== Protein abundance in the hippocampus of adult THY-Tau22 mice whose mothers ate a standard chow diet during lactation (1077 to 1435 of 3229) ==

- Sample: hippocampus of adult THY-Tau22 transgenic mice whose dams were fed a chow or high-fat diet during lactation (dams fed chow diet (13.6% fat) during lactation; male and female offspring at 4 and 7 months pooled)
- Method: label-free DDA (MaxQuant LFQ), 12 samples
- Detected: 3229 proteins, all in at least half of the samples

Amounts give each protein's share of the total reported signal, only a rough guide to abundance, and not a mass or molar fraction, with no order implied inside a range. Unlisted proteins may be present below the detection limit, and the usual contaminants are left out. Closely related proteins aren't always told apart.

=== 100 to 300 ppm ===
- Abhd12 [Q99LR1]
- Ablim2 [Q8BL65]
- Abracl [Q4KML4]
- Acad9 [Q8JZN5]
- Acadm [P45952]
- Acot1 [O55137]
- Acot2 [Q9QYR9]
- Adam11 [Q9R1V4]
- Adss2 [P46664]
- Agap2 [Q3UHD9]
- Ahsg [P29699]
- Ak3 [Q9WTP7]
- Akr1b10 [Q8BIV6]
- Alg2 [Q9DBE8]
- Alyref/Alyref2 [O08583]
- Ap1m1 [P35585]
- App [P12023]
- Appl1 [Q8K3H0]
- Arf6 [P62331]
- Arfgap1 [Q9EPJ9]
- Arhgef2 [Q60875]
- Arhgef7 [Q9ES28]
- Arl3 [Q9WUL7]
- Arl6ip5 [Q8R5J9]
- Arl8a [Q8VEH3]
- Arrb1 [Q8BWG8]
- Aspa [Q8R3P0]
- Ass1 [P16460]
- Atp2b4 [Q6Q477]
- Atp6v1g1 [Q9CR51]
- Banf1 [O54962]
- Bles03 [Q8VD62]
- C1qa [P98086]
- Camk1d [Q8BW96]
- Cask [O70589]
- Caskin1 [Q6P9K8]
- Cbr3 [Q8K354]
- Cdc37 [Q61081]
- Cdh13 [Q9WTR5]
- Cdipt [Q8VDP6]
- Chchd2 [Q9D1L0]
- Chordc1 [Q9D1P4]
- Clasp2 [Q8BRT1]
- Clec16a [Q80U30]
- Clu [Q06890]
- Cmas [Q99KK2]
- Cnksr2 [Q80YA9]
- Cntfr [O88507]
- Cops2 [P61202]
- Cops3 [O88543]
- Cops5 [O35864]
- Cops7a [Q9CZ04]
- Cops8 [Q8VBV7]
- Cpne4 [Q8BLR2]
- Cryz [P47199]
- Ctnnd2 [O35927]
- Cx3cl1 [O35188]
- Cyfip1 [Q7TMB8]
- Ddah2 [Q99LD8]
- Ddx3x/D1Pas1 [Q62167]
- Decr1 [Q9CQ62]
- Dgkg [Q91WG7]
- Dlg1 [Q811D0]
- Dlgap1 [Q9D415]
- Dnpep [Q9Z2W0]
- Dyrk1a/Dyrk1b [Q61214]
- Efhd2 [Q9D8Y0]
- Efr3b [Q6ZQ18]
- Ehd1 [Q9WVK4]
- Eif2s1 [Q6ZWX6]
- Eif2s3x/Eif2s3y [Q9Z0N1]
- Eif3d [O70194]
- Eif3i [Q9QZD9]
- Eif4b [Q8BGD9]
- Eif5 [P59325]
- Epm2aip1 [Q8VEH5]
- Eprs1 [Q8CGC7]
- Erp29 [P57759]
- Erp44 [Q9D1Q6]
- Etfdh [Q921G7]
- Ewsr1 [Q61545]
- Faah [O08914]
- Fabp7 [P51880]
- Fahd2a [Q3TC72]
- Farp1 [F8VPU2]
- Fau [P62862]
- Fbxl16 [A2RT62]
- Fcsk [Q7TMC8]
- Fhl1 [P97447]
- Fis1 [Q9CQ92]
- Fkbp4 [P30416]
- Flot1 [O08917]
- Flot2 [Q60634]
- Fxyd7 [P59648]
- Gabarapl2 [P60521]
- Gad1 [P48318]
- Gcsh [Q91WK5]
- Get3 [O54984]
- Ggt7 [Q99JP7]
- Git1 [Q68FF6]
- Gk [Q64516]
- Glrx3 [Q9CQM9]
- Gmpr [Q9DCZ1]
- Gmps [Q3THK7]
- Gna13 [P27601]
- Gng13 [Q9JMF3]
- Gria3 [B0QZW1]
- Grin2b [Q01097]
- Grk2 [Q99MK8]
- Gsr [P47791]
- Hdgf [P51859]
- Hgs [Q99LI8]
- Hnrnpa0 [Q9CX86]
- Hp1bp3 [Q3TEA8]
- Hpcal1 [P62748]
- Hsbp1 [Q9CQZ1]
- Hsd17b12 [O70503]
- Hyou1 [Q9JKR6]
- Ilf2 [Q9CXY6]
- Impact [O55091]
- Inpp1 [P49442]
- Inpp4a [Q9EPW0]
- Ipo5 [Q8BKC5]
- Ipo7 [Q9EPL8]
- Iqsec2 [Q5DU25]
- Iqsec3 [Q3TES0]
- Itsn1 [Q9Z0R4]
- Kalrn [A2CG49]
- Kcna1 [P16388]
- Kctd16 [Q5DTY9]
- Khsrp [Q3U0V1]
- Kiaa0513 [Q8R0A7]
- Kif21a [Q9QXL2]
- Kif2a [P28740]
- Klc1 [Q5UE59]
- Lcmt1 [A2RTH5]
- Lhpp [Q9D7I5]
- Lin7a [Q8JZS0]
- Lingo1 [Q9D1T0]
- Lonp1 [Q8CGK3]
- Lrp1 [Q91ZX7]
- Lrrc57 [Q9D1G5]
- Lrrc59 [Q922Q8]
- Lrrc7 [Q80TE7]
- Ly6h [Q9WUC3]
- Manf [Q9CXI5]
- Maoa [Q64133]
- Mapk10 [Q61831]
- Me3 [Q8BMF3]
- Mecp2 [Q9Z2D6]
- Mpi [Q924M7]
- Mrpl12 [Q9DB15]
- Msn [P26041]
- Mtarc2 [Q922Q1]
- Mthfd1 [Q922D8]
- Myef2 [Q8C854]
- Naca [Q60817]
- Nbea [Q9EPN1]
- Nceh1 [Q8BLF1]
- Nckipsd [Q9ESJ4]
- Ndrg1 [Q62433]
- Nif3l1 [Q9EQ80]
- Nlgn2 [Q69ZK9]
- Nlgn3 [Q8BYM5]
- Nmt1 [O70310]
- Nptxr [Q99J85]
- Nrxn1 [Q9CS84]
- Nrxn3 [Q6P9K9]
- Ntrk2 [P15209]
- Pacs1 [Q8K212]
- Paics [Q9DCL9]
- Pals2 [Q9JLB0]
- Pank4 [Q80YV4]
- Pcca [Q91ZA3]
- Pccb [Q99MN9]
- Pclo [Q9QYX7]
- Pdap1 [Q3UHX2]
- Pdcd5 [P56812]
- Pdk3 [Q922H2]
- Pfdn2 [O70591]
- Pgd [Q9DCD0]
- Pgls [Q9CQ60]
- Pi4ka [E9Q3L2]
- Pip4k2c [Q91XU3]
- Plcg1 [Q62077]
- Pld3 [O35405]
- Plppr2 [Q8VCY8]
- Pls3 [Q99K51]
- Plxna4 [Q80UG2]
- Plxnb1 [Q8CJH3]
- Pnp [P23492]
- Por [P37040]
- Ppa2 [Q91VM9]
- Ppfia3 [P60469]
- Ppm1h [Q3UYC0]
- Ppp1r12a [Q9DBR7]
- Ppp1r2 [Q9DCL8]
- Prep [Q9QUR6]
- Prkacb [P68181]
- Prkcsh [O08795]
- Prpf19 [Q99KP6]
- Prpsap2 [Q8R574]
- Psip1 [Q99JF8]
- Psmb7 [P70195]
- Psmc2 [P46471]
- Psmc6 [P62334]
- Psmd11 [Q8BG32]
- Psmd13 [Q9WVJ2]
- Psmd14 [O35593]
- Psmd2 [Q8VDM4]
- Psmd3 [P14685]
- Psmd5 [Q8BJY1]
- Psmd7 [P26516]
- Pspc1 [Q8R326]
- Ptp4a2 [O70274]
- Ptpn11 [P35235]
- Pycr3 [Q9DCC4]
- Pygm [Q9WUB3]
- Rab3b [Q9CZT8]
- Rap1b [Q99JI6]
- Rapgef2 [Q8CHG7]
- Rars1 [Q9D0I9]
- Reep5 [Q9CQG4]
- Rheb [Q921J2]
- Rnh1 [Q91VI7]
- Rock2 [P70336]
- Rpl15 [Q9CZM2]
- Rpl18a [P62717]
- Rpl19 [P84099]
- Rpl9 [P51410]
- Rps14 [P62264]
- Rtcb [Q99LF4]
- RTRAF [Q9CQE8]
- Safb [D3YXK2]
- Sbf1 [Q6ZPE2]
- Scai [Q8C8N2]
- Scamp3 [O35609]
- Sccpdh [Q8R127]
- Scn2a [B1AWN6]
- Sdhc [Q9CZB0]
- Sec14l2 [Q99J08]
- Septin4 [P28661]
- Sgta [Q8BJU0]
- Sh3bgrl2 [Q8BG73]
- Shisa6 [Q3UH99]
- Slc1a4 [O35874]
- Slc24a2 [Q8BUN9]
- Slc30a3 [P97441]
- Slc6a17 [Q8BJI1]
- Slc6a7 [Q6PGE7]
- Slc7a14 [Q8BXR1]
- Snd1 [Q78PY7]
- Snrpb/Snrpn [P27048]
- Snrpd1 [P62315]
- Snrpd3 [P62320]
- Snu13 [Q9D0T1]
- Snx1 [Q9WV80]
- Snx12 [O70493]
- Sort1 [Q6PHU5]
- Sptb [P15508]
- Src [P05480]
- Sri [Q6P069]
- Srsf1 [Q6PDM2]
- Srsf2 [Q62093]
- Stam [P70297]
- Strap [Q9Z1Z2]
- Strn4 [P58404]
- Stxbp5 [Q8K400]
- Sugt1 [Q9CX34]
- Sult4a1 [P63046]
- Syncrip [Q7TMK9]
- Tagln2 [Q9WVA4]
- Tardbp [Q921F2]
- Tbc1d24 [Q3UUG6]
- Tecr [Q9CY27]
- Tfg [Q9D828]
- Them4 [Q3UUI3]
- Thop1 [Q8C1A5]
- Timm22 [Q9CQ85]
- Tln2 [Q71LX4]
- Tmem11 [Q8BK08]
- Tmem65 [Q4VAE3]
- Tpp2 [Q64514]
- Trim28 [Q62318]
- Tsc22d1 [P62500]
- Tsn [Q62348]
- Twf2 [Q9Z0P5]
- Txnrd1 [Q9JMH6]
- Uba3 [Q8C878]
- Ube2o [Q6ZPJ3]
- Ufm1 [P61961]
- Vamp1 [Q62442]
- Vars1 [Q9Z1Q9]
- Vat1 [Q62465]
- Vcl [Q64727]
- Vgf [Q0VGU4]
- Wdr47 [Q8CGF6]
- Xpnpep1 [Q6P1B1]
- Xpo1 [Q6P5F9]
- Ykt6 [Q9CQW1]

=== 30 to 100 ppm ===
- Acaa1a/Acaa1b [Q921H8]
- Acsbg1 [Q99PU5]
- Acsf2 [Q8VCW8]
- Ampd2 [Q9DBT5]
- Arhgap23 [Q69ZH9]
- Atic [Q9CWJ9]
- Blvrb [Q923D2]
- Bola2 [Q8BGS2]
- C2cd2l [Q80X80]
- Col4a2 [P08122]
- Coq9 [Q8K1Z0]
- Csnk2a2 [O54833]
- Cul3 [Q9JLV5]
- Cyld [Q80TQ2]
- Ddx1 [Q91VR5]
- Dnaja2 [Q9QYJ0]
- Dtd1 [Q9DD18]
- Fam169a [Q5XG69]
- Farsa [Q8C0C7]
- Fbl [P35550]
- Fech [P22315]
- Gas7 [Q60780]
- H2bu2/H2bc26/H2bc21 [Q9D2U9]
- Hmox2 [O70252]
- Kcnd2 [Q9Z0V2]
- Klc2 [O88448]
- Lynx1 [P0DP60]
- Magi1 [Q6RHR9]
- Map2k2 [Q63932]
- Map6d1 [Q14BB9]
- Necab2 [Q91ZP9]
- Nfs1 [Q9Z1J3]
- Nudt2 [P56380]
- Ociad2 [Q9D8W7]
- Pck2 [Q8BH04]
- Pcyox1 [Q9CQF9]
- Ppp6c [Q9CQR6]
- Psmc3 [O88685]
- Psmc5 [P62196]
- Ptprd [Q64487]
- Rabggta [Q9JHK4]
- Rasgrf2 [P70392]
- Rpl26 [P61255]
- Rpn2 [Q9DBG6]
- Rps26 [P62855]
- Sec13 [Q9D1M0]
- Sec24c [A0A286YDI8]
- Sec31a [Q3UPL0]
- Setd7 [Q8VHL1]
- Slc2a1 [P17809]
- Srgap3 [Q812A2]
- Syt3 [O35681]
- Tomm22 [Q9CPQ3]
- Tsnax [Q9QZE7]
- Ube2i [P63280]
- Usp9x [P70398]
- Vps50 [Q8CI71]
- Wdr37 [Q8CBE3]
- Wdr77 [Q99J09]